== Bos taurus UTP20 (UTP20 small subunit processome component) ==

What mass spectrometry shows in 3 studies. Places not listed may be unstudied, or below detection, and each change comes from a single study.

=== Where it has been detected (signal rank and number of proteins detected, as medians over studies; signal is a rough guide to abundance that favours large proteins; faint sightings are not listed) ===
- MDBK cells (Bos taurus with Caprine alphaherpesvirus 1) [#2000 of 3100 (1 study)]
- MDBK cells [#2000 of 3100 (1 study)]
- granulosa cells [#2800 of 4100 (1 study)]
- myoblasts [#3300 of 4800 (1 study)]

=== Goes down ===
- primary bovine myoblast lines derived from skeletal muscle and expanded in culture; conventional differentiation medium vs undifferentiated myoblasts in myoblast medium: 1.8-fold (n=2)